## Pseudomonas aeruginosa Pyochelin biosynthetic protein PchG (pchG) [Q9HWG5]

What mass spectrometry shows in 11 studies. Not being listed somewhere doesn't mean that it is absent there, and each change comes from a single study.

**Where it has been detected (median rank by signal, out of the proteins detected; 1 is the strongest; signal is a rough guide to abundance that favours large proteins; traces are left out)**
- cultured cells: no. 1000 of 3100 (8 studies, middle half 740 to 1300)
- cultured cells (Pseudomonas aeruginosa with Pseudomonas phage phiKZ): no. 1400 of 3300 (1 study)

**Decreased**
- Pseudomonas aeruginosa cultured in LB medium to early stationary phase | oxaborole-resistant mutant 10 vs wild type | 1.6× (n=4)
- Pseudomonas aeruginosa UCBPP-PA14 cells in MOPS minimal medium | nutrient-replete growth vs 48 h nitrogen starvation | 9.8× (n=4)

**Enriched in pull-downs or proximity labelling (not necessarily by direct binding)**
- probe-labelled, biotin-enriched proteins from Pseudomonas aeruginosa PAO1 cells | heme probe IW39 vs DMSO, cells grown in minimal medium | 2.3× (n=4)